## Ninein (Nin), Rattus norvegicus [A0A8I6A7B7]

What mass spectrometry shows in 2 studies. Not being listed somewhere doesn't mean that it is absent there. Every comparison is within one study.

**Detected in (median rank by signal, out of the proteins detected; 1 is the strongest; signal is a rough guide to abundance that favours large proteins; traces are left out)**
liver microtissues [#520 of 880 (1 study)]
INS-1E cells [#6700 of 10000 (1 study)]

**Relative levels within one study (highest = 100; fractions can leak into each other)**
fractions of INS-1E cells: nucleus 100, cytoplasm 31, membranes 27, whole 20

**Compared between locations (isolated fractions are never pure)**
Rattus norvegicus INS-1E cells; nucleus vs total lysate: 4.8x higher (n=3)